Title: FDFT1 (Farnesyl-diphosphate farnesyltransferase 1), Canis lupus [E2R6N6]

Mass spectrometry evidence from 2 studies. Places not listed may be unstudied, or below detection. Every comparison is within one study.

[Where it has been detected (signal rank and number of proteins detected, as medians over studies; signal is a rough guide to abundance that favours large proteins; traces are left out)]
endothelial colony-forming cells  no. 2200 of 7200 (1 study)

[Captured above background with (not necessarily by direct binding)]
claudin 11 pull-down vs GFP alone, in anti-GFP pull-downs from MDCK-C7 cells expressing tagged human claudins or GFP: 2-fold (n=4)
claudin 15 pull-down vs GFP alone, in anti-GFP pull-downs from MDCK-C7 cells expressing tagged human claudins or GFP: 3.2-fold (n=4)